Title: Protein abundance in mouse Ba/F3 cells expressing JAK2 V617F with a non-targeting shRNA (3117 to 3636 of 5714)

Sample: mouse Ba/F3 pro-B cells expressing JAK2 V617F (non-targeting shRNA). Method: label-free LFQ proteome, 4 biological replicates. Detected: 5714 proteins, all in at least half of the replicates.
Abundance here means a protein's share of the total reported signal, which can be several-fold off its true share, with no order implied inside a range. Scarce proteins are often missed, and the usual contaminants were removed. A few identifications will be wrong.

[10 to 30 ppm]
- Aars2
- Aasdhppt
- Abraxas2
- Acad11
- Acbd3
- Acbd6
- Acsl3
- Acss2
- Actr10
- Acyp1
- Adar
- Ado
- Afg3l1
- Akr1c13
- Aldh3a2
- Alkbh3
- Amacr
- Anapc4
- Anapc7
- Ano6
- Ap2s1
- Ap3m1
- Appl1
- Arfgap3
- Arfip2
- Arhgap10
- Arhgap30
- Arhgap6
- Arid2
- Arl3
- Armc10
- Arpc1a
- Ascc2
- Atp11c
- Atp6v1d
- Atr
- Atxn2
- Atxn3
- Bak1
- Bicd2
- Birc5
- Bles03
- Bnip1
- Bola3
- Bptf
- Brd7
- Bud23
- Camk2g
- Carnmt1
- Cbll1
- Ccdc117
- Ccdc88a
- Ccdc9
- Ccnh
- Ccz1
- Cd2bp2
- Cd82
- Cdan1
- Cdc27
- Cdca2
- Cdk13
- Cdk5rap2
- Cdk5rap3
- Cdk7
- Cdkn2c
- Cep192
- Cers6
- Cert1
- Cetn2
- Cfap20
- Cgas
- Chm
- Chmp2a
- Chmp5
- Chtf18
- Clcc1
- Clk3
- Cnot11
- Cnot7
- Cnp
- Coa7
- Coasy
- Cog2
- Cog4
- Cog5
- Cox7a2l
- Cpd
- Cpne2
- Cpt1a
- Crk
- Csf2rb
- Cst7
- Cstf2t
- Ctbp2
- Ctla2a
- Ctu2
- D8Ertd738e
- Dag1
- Dap
- Dctn4
- Dda1
- Dennd10
- Dhcr7
- Dhps
- Diaph3
- Dip2b
- Dlgap4
- Dmap1
- Dnaaf5
- Dnajc24
- Dnmt3b
- Dock11
- Dus3l
- Dusp12
- Dynlt1
- E2f4
- Ecsit
- Eef2k
- Ehbp1l1
- Eif4ebp1
- Eif4ebp2
- Elf1
- Elovl1
- Emc3
- Epb41l5
- Epdr1
- Epm2aip1
- Ermp1
- Espl1
- Exoc1
- Exoc7
- Exosc1
- Fadd
- Faim
- Fam111a
- Fam32a
- Fam98a
- Fhip2a
- Fignl1
- Fis1
- Gale
- Gbe1
- Gda
- Ggh
- Gimap1
- Gins2
- Glmp
- Gltp
- Gnpnat1
- Gns
- Golim4
- Golph3l
- Gpatch4
- Gpatch8
- Gpsm3
- Grsf1
- Gse1
- Gstt3
- Gyg1
- Haus3
- Haus7
- Hdac6
- Heatr6
- Hectd3
- Hectd4
- Herc1
- Herc2
- Hirip3
- Homer3
- Hook3
- Hs1bp3
- Hsdl2
- Ifrd2
- Ikzf2
- Inpp1
- Ints11
- Ints8
- Iqgap3
- Ireb2
- Irf2bp1
- Iscu
- Isg20l2
- Itch
- Itga4
- Itpr3
- Iws1
- Kdm3b
- Kif23
- Kin
- Klc2
- Knop1
- Letmd1
- Lias
- Limk2
- Lipa
- Lpcat3
- Lrch4
- Lrrc57
- Lrrfip2
- LRWD1
- Lsm1
- Lztfl1
- Maea
- Mafg
- Maged2
- Man2b2
- Map3k20
- Mapk3
- Marchf5
- Marf1
- Mcl1
- Med14
- Med15
- Med23
- Med28
- Med8
- Mepce
- Mettl2
- Mfn1
- Mien1
- Mkln1
- Mlh1
- Mob4
- Mocs2
- Morf4l1
- Mrfap1
- Mrpl1
- Mrpl11
- Mrpl17
- Mrpl20
- Mrpl21
- Mrpl23
- Mrpl24
- Mrpl28
- Mrpl30
- Mrpl40
- Mrpl41
- Mrpl49
- Mrps15
- Mrps17
- Msh3
- Mtch1
- Mtmr12
- Mtmr3
- Mtor
- Mtr
- N4bp2
- Nacc1
- Nanp
- Nav1
- Naxd
- Nbas
- Ncapg2
- Ncf4
- Nck1
- Ncoa3
- Ndfip1
- Ndufa3
- Ndufa6
- Ndufaf1
- Ndufaf4
- Ndufb8
- Ndufv3
- Nelfcd
- Nelfe
- Nif3l1
- Nipsnap1
- Nisch
- Nmnat3
- Nrbp1
- Nsd2
- Nsmce1
- Nt5dc1
- Nt5dc3
- Ntmt1
- Ntpcr
- Nubp2
- Nudt16l1
- Nuf2
- Nxt1/Nxt2
- Oard1
- Odr4
- Optn
- Osbpl1a
- Osbpl8
- Ovca2
- Paat
- Paip1
- Parg
- Parp10
- Parp14
- Pcf11
- Pcid2
- Pdcd4
- Pex39
- Pex5
- Pfkfb3
- Pggt1b
- Pgm2l1
- Phactr4
- Phax
- Phc2
- Phf8
- Pik3ap1
- Pip4k2c
- Pip4p2
- Pla2g15
- Plbd2
- Plcb2
- Plcg1
- Plekha2
- Plod1
- Plp2
- Pls1
- Plxdc2
- Pmf1
- Pmm1
- Poglut1
- Poglut2
- Pogz
- Pol
- Pole4
- Polr1g
- Polr2g
- Polr2i
- Pom121
- Pomp
- Ppfia1
- Ppfia3
- Ppfibp1
- Ppil3
- Ppp1r11
- Ppp1r42
- Ppp2r5e
- Ppp4r3b
- Prcc
- Prkacb
- Prkrip1
- Prpf39
- Psmg3
- Pten
- Pter
- Ptk2b
- Ptpn18
- Pttg1ip
- Pus1
- Pus7l
- Q3U6N9, UPF0488 protein C8orf33 homolog
- Q6PIU9, Uncharacterized protein FLJ45252 homolog
- Q9D7E4, UPF0449 protein C19orf25 homolog
- Qtrt2
- Rab31
- Rab5a
- Rabep2
- Rabggta
- Rad51ap1
- Rap1a
- Rasgrp2
- Rb1
- Rbm7
- Rcn2
- Recql
- Relch
- Renbp
- Repin1
- Rer1
- Rex1bd
- Rhot1
- Riok3
- Riox1
- Rlim
- Rnaset2
- Rnf126
- Rnf130
- Rngtt
- RO60
- Rpp40
- Rps19bp1
- Rps6ka5
- Rps6kb1
- Rras2
- Rsf1
- Rtf2
- Rwdd1
- S100a11
- Saal1
- Sap130
- Sap30
- Sbf1
- Sco1
- Scyl2
- Scyl3
- Sdhaf2
- Sec62
- Selenoh
- Sephs2
- Setd7
- Shoc2
- Sirt2
- Slc25a10
- Slc39a4
- Slc7a6os
- Slu7
- Smad2/Smad3
- Smarcad1
- Smarcd1
- Snx4
- Sp1
- Sp3
- Sptlc2
- Sqle
- Sra1
- Srfbp1
- Stag1
- Stat2
- Stat6
- Stau1
- Stk38
- Stx17
- Stx4
- Stx5
- Stx8
- Stxbp3
- Supv3l1
- Szrd1
- Tacc1
- Taco1
- Taf1
- Taf10
- Taf4
- Taf6
- Taf6l
- Taf9/Taf9b
- Tango2
- Tarbp2
- Tbc1d1
- Tbc1d22a
- Tbc1d8b
- Tbc1d9b
- Tbcc
- Tbk1
- Tbl1x
- Tbxas1
- Tcf12
- Tcf25
- Tdrd3
- Terf2
- Tfdp1
- Tgoln2/Tgoln1
- Thtpa
- Tia1
- Tmem11
- Tmem14c
- Tmem165
- Tmem209
- Tmem245
- Tmem263
- Tmem30a
- Tmem59
- Tmem87a
- Tmem9
- Tomm7
- Top3b
- Tram1
- Trappc11
- Trappc12
- Trappc8
- Triap1
- Trim32
- Trim56
- Trip10
- Trip4
- Trp53rka
- Trub1
- Tssc4
- Ttc33
- Ttk
- Tubb2b
- Tubgcp3
- Tubgcp6
- Ube2a
- Ube2j1
- Ube2t
- Ufl1
- Upf3b
- Uri1
- Usp36
- Vipas39
- Vma21
- Vps11
- Vps16
- Vps33b
- Vps45
- Vps4a
- Vps50
- Vps51
- Vps53
- Vrk2
- Vta1
- Vti1a
- Washc1
- Washc3
- Washc4
- Wdr4
- Wdr45
- Wdr70
- Wdr73
- Wls
- Xylb
- Zbtb8os
- Zfp36l2
- Zfp91
- Zfyve1
- Zmiz2
- Zmym4
- Zmynd8
- Znf148
- Znf280c
- Znf512
- Znf593